**Dctd Deoxycytidylate deaminase in Rattus norvegicus [Q5M9G0]**

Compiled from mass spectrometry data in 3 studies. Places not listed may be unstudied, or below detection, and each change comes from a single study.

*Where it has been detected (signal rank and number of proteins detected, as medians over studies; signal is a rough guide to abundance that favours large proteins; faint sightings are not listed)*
RCS cells — no. 1600 of 3400 (1 study)
R28 cells — no. 2900 of 4200 (1 study)
heart primordium — no. 4200 of 7200 (1 study)
primitive heart tube — no. 4200 of 7100 (1 study)